# MRX9 (MIOREX complex component 9), Saccharomyces cerevisiae

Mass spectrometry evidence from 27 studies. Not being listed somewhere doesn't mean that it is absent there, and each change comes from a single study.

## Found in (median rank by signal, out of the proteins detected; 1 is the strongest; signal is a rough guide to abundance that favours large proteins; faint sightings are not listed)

* cultured cells  no. 2200 of 3900 (17 studies, middle half 1600 to 2500)

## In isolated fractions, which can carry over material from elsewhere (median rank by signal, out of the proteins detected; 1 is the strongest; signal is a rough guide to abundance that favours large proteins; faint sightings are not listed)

* cultured cells, mitochondria  no. 650 of 2600 (5 studies, 230 to 980)

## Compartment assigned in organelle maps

* mitochondrion  yeast cells

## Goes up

* tunicamycin (4 h) vs untreated — wild-type Saccharomyces cerevisiae cells grown in SCD medium — 30-fold (n=4)
* rpn4 deletion vs wild type, both untreated — wild-type Saccharomyces cerevisiae cells grown in SCD medium — 4.3-fold (n=4)
* tunicamycin (4 h) vs untreated, in rpn4 deletion cells — wild-type Saccharomyces cerevisiae cells grown in SCD medium — 5.6-fold (n=4)
* rrp6 deletion vs wild type, both naive — Saccharomyces cerevisiae BY4741 rrp6 deletion cells vs Saccharomyces cerevisiae BY4741 wild-type cells — 1.6-fold (n=4)
* 2 h glycerol at 37°C vs glucose, wild type — Saccharomyces cerevisiae BY4741 cells — 1.7-fold (n=4)
* 2 ug/ml tunicamycin (3 h) vs untreated — whole-cell homogenate of Saccharomyces cerevisiae (strain SSY122) cells grown in SCD medium — quantified only in tunicamycin (n=3)
* ethanol vs glucose as carbon source, wild type — Saccharomyces cerevisiae cells — quantified only in WT ethanol (n=4)
* oleate vs glucose as carbon source — whole cells of Saccharomyces cerevisiae strain BY4741 — 1.7-fold (n=4)

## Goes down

* nitrogen limitation (C/N 50) vs carbon limitation — Saccharomyces cerevisiae chemostat cultures at dilution rate 0.2 per hour — 1.3-fold (n=2)
* ups1Δ vs wild type — Saccharomyces cerevisiae cells grown in synthetic complete glucose medium — 2.5-fold (n=4)
* 2 h recovery vs YPE growth, wild type — Saccharomyces cerevisiae cells — 1.7-fold (n=3)